## UXT proximity partners in serum-starved human Flp-In T-REx 293 cells (BioID)

UXT fused to the biotin ligase BirA was expressed in human Flp-In T-REx 293 cells cultured without serum. Biotin-labelled neighbours were captured on streptavidin and compared with captures from starved cells expressing BirA fused to EGFP. UXT belongs to the prefoldin-like module of the PAQosome, a chaperone complex that assists the assembly of RNA polymerases and other complexes.

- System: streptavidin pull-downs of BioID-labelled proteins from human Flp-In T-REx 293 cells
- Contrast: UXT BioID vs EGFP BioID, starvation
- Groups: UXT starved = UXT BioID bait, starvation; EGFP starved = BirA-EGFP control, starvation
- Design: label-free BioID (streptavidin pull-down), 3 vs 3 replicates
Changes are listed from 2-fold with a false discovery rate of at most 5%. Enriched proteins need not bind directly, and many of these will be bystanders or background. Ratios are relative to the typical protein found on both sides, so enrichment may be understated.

Of 2055 proteins compared, 211 were enriched.

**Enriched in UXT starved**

| gene | description | factor | q |
| --- | --- | --- | --- |
| UXT | Protein UXT | 2300x | 1e-08 |
| DNAAF10 | Dynein axonemal assembly factor 10 | 1300x | 9e-09 |
| ASDURF | ASNSD1 upstream open reading frame protein | 580x | 1e-11 |
| PDRG1 | p53 and DNA damage-regulated protein 1 | 300x | 2e-08 |
| PFDN2 | Prefoldin subunit 2 | 280x | 5e-09 |
| URI1 | Unconventional prefoldin RPB5 interactor 1 | 280x | 1e-11 |
| PFDN6 | Prefoldin subunit 6 | 260x | 5e-09 |
| POLR1A | DNA-directed RNA polymerase | 100x | 2e-05 |
| PFDN5 | Prefoldin subunit 5 | 56x | 5e-08 |
| BIRC6 | Dual E2 ubiquitin-conjugating enzyme/E3 ubiquitin-protein ligase BIRC6 | 41x | 3e-09 |
| POLR1B | DNA-directed RNA polymerase I subunit RPA2 | 40x | 7e-08 |
| RPAP3 | RNA polymerase II-associated protein 3 | 40x | 7e-10 |
| RPAP2 | Putative RNA polymerase II subunit B1 CTD phosphatase RPAP2 | 40x | 1e-07 |
| ARGLU1 | Arginine and glutamate-rich protein 1 | 38x | 1e-07 |
| PIH1D1 | PIH1 domain containing 1 | 31x | 2e-09 |
| PFDN1 | Prefoldin subunit 1 | 30x | 7e-07 |
| POLR2A | DNA-directed RNA polymerase II subunit RPB1 | 25x | 2e-10 |
| POLR3A | DNA-directed RNA polymerase III subunit RPC1 | 17x | 3e-10 |
| POLR2H | DNA-directed RNA polymerases I, II, and III subunit RPABC3 | 16x | 2e-07 |
| POLR2E | DNA-directed RNA polymerases I, II, and III subunit RPABC1 | 13x | 5e-08 |
| PRPF38B | Pre-mRNA-splicing factor 38B | 11x | 0.0003 |
| VBP1 | Prefoldin subunit 3 | 10x | 5e-08 |
| ARL6IP4 | ADP-ribosylation factor-like protein 6-interacting protein 4 | 8.8x | 5e-07 |
| PYCR2 | Pyrroline-5-carboxylate reductase 2 | 8.2x | 2e-05 |
| DVL2 | Segment polarity protein dishevelled homolog DVL-2 | 7.7x | 3e-09 |
| CENPV | Centromere protein V | 7.7x | 5e-08 |
| MYH10 | Myosin-10 | 7.2x | 0.005 |
| GPN1 | GPN-loop GTPase 1 | 6.9x | 1e-07 |
| POLR1C | DNA-directed RNA polymerases I and III subunit RPAC1 | 6.9x | 7e-08 |
| PCCB | Propionyl-CoA carboxylase beta chain, mitochondrial | 6.1x | 6e-07 |
| SRSF1 | Serine/arginine-rich splicing factor 1 | 5.9x | 6e-05 |
| TP53 | Cellular tumor antigen p53 | 5.5x | 1e-06 |
| RUVBL1 | RuvB-like 1 | 5.1x | 2e-08 |
| YBX1 | Y-box-binding protein 1 | 4.9x | 2e-07 |
| NME4 | Nucleoside diphosphate kinase, mitochondrial | 4.8x | 0.0001 |
| POLR3B | DNA-directed RNA polymerase III subunit RPC2 | 4.8x | 5e-06 |
| POLR1D | DNA-directed RNA polymerases I and III subunit RPAC2 | 4.6x | 9e-07 |
| UBR5 | E3 ubiquitin-protein ligase UBR5 | 4.6x | 7e-05 |
| ZBTB33 | Transcriptional regulator Kaiso | 4.6x | 8e-09 |
| POLR2C | DNA-directed RNA polymerase II subunit RPB3 | 4.6x | 3e-07 |
| PFAS | Phosphoribosylformylglycinamidine synthase | 4.6x | 1e-05 |
| POLR2L | DNA-directed RNA polymerases I, II, and III subunit RPABC5 | 4.6x | 0.0002 |
| PPIG | Peptidyl-prolyl cis-trans isomerase G | 4.5x | 0.0008 |
| DYNLT1 | Dynein light chain Tctex-type 1 | 4.4x | 5e-05 |
| POLR2B | DNA-directed RNA polymerase II subunit RPB2 | 4.4x | 1e-08 |
| UQCRC1 | Cytochrome b-c1 complex subunit 1, mitochondrial | 4.3x | 3e-05 |
| SGO1 | Shugoshin 1 | 4.1x | 0.0004 |
| MMTAG2 | Multiple myeloma tumor-associated protein 2 | 3.8x | 0.02 |
| SRRM2 | Serine/arginine repetitive matrix protein 2 | 3.6x | 4e-06 |
| TAF4 | Transcription initiation factor TFIID subunit 4 | 3.6x | 2e-05 |
| SRRM1 | Serine/arginine repetitive matrix protein 1 | 3.6x | 2e-07 |
| NKAP | NF-kappa-B-activating protein | 3.5x | 0.0001 |
| PRKD1 | Serine/threonine-protein kinase D1 | 3.5x | 7e-06 |
| KRT8 | Keratin, type II cytoskeletal 8 | 3.5x | 3e-08 |
| ZDBF2 | DBF4-type zinc finger-containing protein 2 | 3.5x | 3e-06 |
| SRSF7 | Serine/arginine-rich splicing factor 7 | 3.5x | 0.0005 |
| BOLA2 | BolA-like protein 2 | 3.5x | 9e-06 |
| SURF6 | Surfeit locus protein 6 | 3.4x | 4e-07 |
| PPIA | Peptidyl-prolyl cis-trans isomerase A | 3.3x | 0.0004 |
| DVL3 | Segment polarity protein dishevelled homolog DVL-3 | 3.3x | 1e-07 |
| HADHB | Trifunctional enzyme subunit beta, mitochondrial | 3.3x | 5e-07 |
| CSTPP1 | Centriolar satellite-associated tubulin polyglutamylase complex regulator 1 | 3.1x | 5e-07 |
| CNBP | CCHC-type zinc finger nucleic acid binding protein | 3.1x | 0.0003 |
| POLR3D | DNA-directed RNA polymerase III subunit RPC4 | 3.1x | 1e-05 |
| RRAS2 | Ras-related protein R-Ras2 | 3.1x | 8e-05 |
| GAPDH | Glyceraldehyde-3-phosphate dehydrogenase | 3.1x | 0.0009 |
| POLR3E | DNA-directed RNA polymerase III subunit RPC5 | 3x | 0.0001 |
| LMNB2 | Lamin-B2 | 3x | 0.002 |
| SRSF11 | Serine/arginine-rich splicing factor 11 | 3x | 6e-06 |
| EIF2AK2 | Interferon-induced, double-stranded RNA-activated protein kinase | 3x | 2e-06 |
| IDH3G | Isocitrate dehydrogenase [NAD] subunit gamma, mitochondrial | 3x | 5e-06 |
| DIABLO | Diablo IAP-binding mitochondrial protein | 2.9x | 0.009 |
| CKB | Creatine kinase B-type | 2.9x | 0.0001 |
| HSPB1 | Heat shock protein beta-1 | 2.9x | 0.002 |
| SHMT2 | Serine hydroxymethyltransferase, mitochondrial | 2.9x | 0.01 |
| H1-4/H1-3 | Histone H1.4 | 2.9x | 3e-06 |
| HNRNPC | Heterogeneous nuclear ribonucleoproteins C1/C2 | 2.9x | 8e-07 |
| VIM | Vimentin | 2.9x | 9e-07 |
| B4DE59 | cDNA FLJ60424, highly similar to Junction plakoglobin | 2.8x | 5e-07 |
| H4C1 | Histone H4 | 2.8x | 2e-07 |
| PHB2 | Prohibitin-2 | 2.8x | 3e-07 |
| ILF3 | Interleukin enhancer-binding factor 3 | 2.7x | 7e-06 |
| GFPT1 | Glutamine--fructose-6-phosphate aminotransferase [isomerizing] 1 | 2.7x | 3e-05 |
| HNRNPH2 | Heterogeneous nuclear ribonucleoprotein H2 | 2.7x | 0.001 |
| PMPCB | Mitochondrial-processing peptidase subunit beta | 2.7x | 2e-05 |
| CCT8 | T-complex protein 1 subunit theta | 2.6x | 1e-07 |
| RBBP9 | Serine hydrolase RBBP9 | 2.6x | 0.0002 |
| MGA | MAX gene-associated protein | 2.6x | 3e-05 |
| DARS2 | Aspartate--tRNA ligase, mitochondrial | 2.6x | 7e-06 |
| SLC25A11 | Mitochondrial 2-oxoglutarate/malate carrier protein | 2.6x | 2e-06 |
| COQ8A | Atypical kinase COQ8A, mitochondrial | 2.6x | 6e-05 |
| NUDT19 | Acyl-coenzyme A diphosphatase NUDT19 | 2.6x | 4e-05 |
| SMN1 | Survival motor neuron protein | 2.6x | 0.0002 |
| HNRNPA3 | Heterogeneous nuclear ribonucleoprotein A3 | 2.6x | 0.0006 |
| MYO1C | Unconventional myosin-Ic | 2.6x | 6e-06 |
| LMNA | Prelamin-A/C | 2.6x | 7e-06 |
| PCNT | Pericentrin | 2.6x | 6e-05 |
| COX7A2 | Cytochrome c oxidase subunit 7A2, mitochondrial | 2.5x | 5e-06 |
| GTPBP4 | GTP-binding protein 4 | 2.5x | 2e-06 |
| ALDH1B1 | Aldehyde dehydrogenase X, mitochondrial | 2.5x | 2e-05 |
| GNB2 | Guanine nucleotide-binding protein G(I)/G(S)/G(T) subunit beta-2 | 2.5x | 1e-05 |
| PRDX6 | Peroxiredoxin-6 | 2.5x | 1e-06 |
| HADHA | Trifunctional enzyme subunit alpha, mitochondrial | 2.5x | 4e-07 |
| MCM5 | DNA replication licensing factor MCM5 | 2.5x | 9e-06 |
| POLR2M | DNA-directed RNA polymerase II subunit GRINL1A | 2.5x | 0.001 |
| RAB5C | Ras-related protein Rab-5C | 2.4x | 1e-06 |
| FASTKD2 | FAST kinase domain-containing protein 2, mitochondrial | 2.4x | 0.01 |
| H2BC21/H2BC3/H2BC17/… | Histone H2B type 2-E | 2.4x | 0.0001 |
| KRT18 | Keratin, type I cytoskeletal 18 | 2.4x | 6e-07 |
| B4DZQ5 | Serine/threonine-protein kinase PRP4 homolog | 2.4x | 0.0004 |
| VDAC1 | Non-selective voltage-gated ion channel VDAC1 | 2.4x | 6e-05 |
| ENO1 | Alpha-enolase | 2.4x | 2e-07 |
| BAG2 | BAG family molecular chaperone regulator 2 | 2.3x | 3e-05 |
| UHRF1 | E3 ubiquitin-protein ligase UHRF1 | 2.3x | 0.0002 |
| PHB1 | Prohibitin 1 | 2.3x | 5e-07 |
| TOP2A | DNA topoisomerase 2-alpha | 2.3x | 4e-07 |
| TMT1A | Thiol S-methyltransferase TMT1A | 2.3x | 0.0004 |
| ACOT7 | Cytosolic acyl coenzyme A thioester hydrolase | 2.3x | 5e-05 |
| MPC2 | Mitochondrial pyruvate carrier 2 | 2.3x | 0.0006 |
| ARL8B/ARL8A | ADP-ribosylation factor-like protein 8B | 2.3x | 0.005 |
| MYO1B | Unconventional myosin-Ib | 2.3x | 8e-06 |
| SREK1 | Splicing regulatory glutamine/lysine-rich protein 1 | 2.3x | 0.0003 |
| ZNF512 | Zinc finger protein 512 | 2.3x | 8e-05 |
| MYO1D | Unconventional myosin-Id | 2.3x | 7e-05 |
| ZBTB9 | Zinc finger and BTB domain-containing protein 9 | 2.3x | 0.006 |
| IDH3B | Isocitrate dehydrogenase [NAD] subunit beta, mitochondrial | 2.2x | 8e-06 |
| PDXP | Chronophin | 2.2x | 0.002 |
| TECR | Very-long-chain enoyl-CoA reductase | 2.2x | 3e-06 |
| RAB14 | Ras-related protein Rab-14 | 2.2x | 0.0001 |
| NOP2 | 28S rRNA (cytosine(4447)-C(5))-methyltransferase | 2.2x | 2e-06 |
| PDIA3 | Protein disulfide-isomerase A3 | 2.2x | 0.009 |
| FARSB | Phenylalanine--tRNA ligase beta subunit | 2.2x | 1e-06 |
| ACTG1 | Actin, cytoplasmic 2 | 2.2x | 5e-07 |
| RPS28 | Small ribosomal subunit protein eS28 | 2.2x | 0.0007 |
| AKAP8L | A-kinase anchor protein 8-like | 2.2x | 9e-05 |
| CAD | Multifunctional protein CAD | 2.2x | 1e-07 |
| LCLAT1 | Lysocardiolipin acyltransferase 1 | 2.2x | 0.01 |
| ANXA6 | Annexin A6 | 2.2x | 0.0003 |
| RPS8 | Small ribosomal subunit protein eS8 | 2.2x | 3e-06 |
| MCM2 | DNA replication licensing factor MCM2 | 2.2x | 3e-06 |
| TMED7 | Transmembrane emp24 domain-containing protein 7 | 2.2x | 0.003 |
| FLOT1 | Flotillin-1 | 2.2x | 1e-06 |
| TIGAR | Fructose-2,6-bisphosphatase TIGAR | 2.2x | 0.001 |
| ALMS1 | Centrosome-associated protein ALMS1 | 2.2x | 5e-06 |
| MCM7 | DNA replication licensing factor MCM7 | 2.2x | 1e-06 |
| RBMX/RBMXL1 | RNA-binding motif protein, X chromosome | 2.1x | 6e-05 |
| DDX17 | Probable ATP-dependent RNA helicase DDX17 | 2.1x | 8e-07 |
| SRP14 | Signal recognition particle 14 kDa protein | 2.1x | 0.02 |
| PTRH2 | Peptidyl-tRNA hydrolase 2, mitochondrial | 2.1x | 0.0005 |
| POLR2J/POLR2J3/POLR2J2 | DNA-directed RNA polymerase II subunit RPB11-a | 2.1x | 0.0002 |
| NSA2 | Ribosome biogenesis protein NSA2 homolog | 2.1x | 6e-05 |
| SLC25A10 | Mitochondrial dicarboxylate carrier | 2.1x | 9e-06 |
| DDX52 | Probable ATP-dependent RNA helicase DDX52 | 2.1x | 0.0001 |
| MACROH2A1 | Core histone macro-H2A.1 | 2.1x | 2e-06 |
| KIF22 | Kinesin-like protein KIF22 | 2.1x | 0.0002 |
| TMEM263 | Transmembrane protein 263 | 2x | 0.0001 |
| RAD50 | DNA repair protein RAD50 | 2x | 3e-06 |
| XIAP | E3 ubiquitin-protein ligase XIAP | 2x | 0.0004 |
| UBE3C | Ubiquitin-protein ligase E3C | 2x | 0.007 |
| PPP2R2A/PPP2R2D | Serine/threonine-protein phosphatase 2A 55 kDa regulatory subunit B alpha isoform | 2x | 0.001 |
| IDH2 | Isocitrate dehydrogenase [NADP], mitochondrial | 2x | 0.001 |
| TMEM11 | Transmembrane protein 11, mitochondrial | 2x | 0.0006 |
| MDH1 | Malate dehydrogenase, cytoplasmic | 2x | 9e-06 |
| ACTR1B | Beta-centractin | 2x | 0.0004 |
| ABCE1 | ATP-binding cassette sub-family E member 1 | 2x | 5e-06 |
| UQCRC2 | Cytochrome b-c1 complex subunit 2, mitochondrial | 2x | 5e-06 |
| LMNB1 | Lamin-B1 | 2x | 6e-06 |
| RER1 | Protein RER1 | 2x | 0.0002 |
| OAT | Ornithine aminotransferase, mitochondrial | 2x | 5e-05 |
| AURKB | Aurora kinase B | 2x | 0.0003 |
| SOAT1 | Sterol O-acyltransferase 1 | 2x | 0.005 |

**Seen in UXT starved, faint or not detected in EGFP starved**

| gene name | description | replicates detected |
| --- | --- | --- |
| RPL35 | Large ribosomal subunit protein uL29 | 3/3 |
| TXN | Thioredoxin | 3/3 |
| RPL29 | Large ribosomal subunit protein eL29 | 3/3 |
| POLR3H | DNA-directed RNA polymerase III subunit RPC8 | 3/3 |
| CRCP | DNA-directed RNA polymerase III subunit RPC9 | 3/3 |
| YTHDC1 | YTH domain-containing protein 1 | 3/3 |
| FH | Fumarate hydratase, mitochondrial | 3/3 |
| RBM11 | Splicing regulator RBM11 | 3/3 |
| H1-0 | Histone H1.0 | 3/3 |
| ATIC | Bifunctional purine biosynthesis protein ATIC | 3/3 |
| ZCCHC17 | Zinc finger CCHC domain-containing protein 17 | 3/3 |
| PIGK | GPI-anchor transamidase | 3/3 |
| RPSA | Small ribosomal subunit protein uS2 | 3/3 |
| SMPD4 | Sphingomyelin phosphodiesterase 4 | 3/3 |
| SUCLG2 | Succinate--CoA ligase [GDP-forming] subunit beta, mitochondrial | 3/3 |
| EIF6 | Eukaryotic translation initiation factor 6 | 3/3 |
| CALR | Calreticulin | 3/3 |
| SMC6 | Structural maintenance of chromosomes protein 6 | 3/3 |
| FAHD1 | Oxaloacetate tautomerase FAHD1, mitochondrial | 3/3 |
| CBR1 | Carbonyl reductase [NADPH] 1 | 3/3 |
| UTP25 | U3 small nucleolar RNA-associated protein 25 homolog | 3/3 |
| POLR2G | DNA-directed RNA polymerase II subunit RPB7 | 3/3 |
| ITM2B | Integral membrane protein 2B | 3/3 |
| AK3 | GTP:AMP phosphotransferase AK3, mitochondrial | 3/3 |
| PYCR1 | Pyrroline-5-carboxylate reductase 1, mitochondrial | 3/3 |
| FAR1 | Fatty acyl-CoA reductase 1 | 3/3 |
| MOV10 | Helicase MOV-10 | 3/3 |
| VARS2 | Valine--tRNA ligase, mitochondrial | 3/3 |
| ISOC2 | Isochorismatase domain-containing protein 2 | 3/3 |
| ITM2C | Integral membrane protein 2C | 3/3 |
| NOP53 | Ribosome biogenesis protein NOP53 | 3/3 |
| SLIT2 | Slit homolog 2 protein | 3/3 |
| PLD3 | 5'-3' exonuclease PLD3 | 3/3 |
| GTPBP6 | Putative GTP-binding protein 6 | 3/3 |
| USP36 | Ubiquitin carboxyl-terminal hydrolase 36 | 3/3 |
| PRKD3 | Serine/threonine-protein kinase D3 | 3/3 |
| YIPF5 | Protein YIPF5 | 3/3 |
| BCL11A | BCL11 transcription factor A | 3/3 |
| ELOVL1 | Very long chain fatty acid elongase 1 | 3/3 |
| NF1 | Neurofibromin | 3/3 |

The prefoldin-like partners PDRG1, PFDN2, URI1, PFDN6 and ASDURF are among the most enriched proteins, along with the canonical prefoldin subunits PFDN1, PFDN5 and VBP1 (prefoldin 3). Subunits of all three nuclear RNA polymerases are also enriched, including POLR1A, POLR2A and POLR3A.